**Cathepsin D (ctsd), Danio rerio**

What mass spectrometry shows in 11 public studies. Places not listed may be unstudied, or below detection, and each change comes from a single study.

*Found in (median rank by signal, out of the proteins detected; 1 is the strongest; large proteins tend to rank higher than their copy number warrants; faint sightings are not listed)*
- endothelial cells	no. 190 of 2000 (1 study)
- gastrointestinal tract	no. 210 of 1700 (1 study)
- eye	no. 430 of 2700 (1 study)
- larval trunk	no. 820 of 5700 (1 study)
- PAC2 cells	no. 980 of 6400 (1 study)
- ventricle	no. 880 of 5000 (1 study)
- testis	no. 440 of 1100 (1 study)
- liver	no. 790 of 3000 (2 studies, 350 to 1200)
- atrium	no. 1200 of 5300 (1 study)
- sperm	no. 1400 of 4700 (1 study)
- embryo	no. 2600 of 3800 (1 study)

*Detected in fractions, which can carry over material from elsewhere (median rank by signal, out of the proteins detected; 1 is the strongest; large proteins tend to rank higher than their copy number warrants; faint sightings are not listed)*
- retina photoreceptors, outer segments	no. 300 of 1000 (1 study)

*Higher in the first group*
- bbs1 knockout vs wild type, in whole eyes of adult zebrafish: 2.1-fold (n=4)

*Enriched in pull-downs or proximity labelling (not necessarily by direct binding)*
- AHA-labeled (4 mM, 48 h) vs unlabeled control, in BONCAT (DBCO-agarose click) pull-downs from whole zebrafish larvae: 9.6-fold (n=3)
- AHA-labeled (12 h, day) vs unlabeled control, in BONCAT (DBCO-agarose click) pull-downs from whole zebrafish larvae: 3-fold (n=3)
- AHA-labeled (12 h, night) vs unlabeled control, in BONCAT (DBCO-agarose click) pull-downs from whole zebrafish larvae: 5.9-fold (n=3)